Title: CRK14 (Cysteine-rich receptor-like protein kinase 14), Arabidopsis thaliana

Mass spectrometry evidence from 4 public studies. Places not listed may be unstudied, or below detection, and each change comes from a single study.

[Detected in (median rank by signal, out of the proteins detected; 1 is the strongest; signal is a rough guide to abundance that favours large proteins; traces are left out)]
- whole plant	rank 2200 of 10000 (1 study)

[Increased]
- ciaf1-1 mutant vs wild type Col-0 [leaves of mature rosette of Arabidopsis thaliana]: 1.5-fold (n=2)
- pNHP1 line vs wild type [leaves of 28-day-old Arabidopsis thaliana plants]: 3.5-fold (n=3)
- pNHP2 line vs wild type [leaves of 28-day-old Arabidopsis thaliana plants]: 3.7-fold (n=3)
- Albugo candida Nc2 infection (10 days) vs uninfected [apoplastic fluid from leaves of Arabidopsis thaliana]: 7-fold (n=3)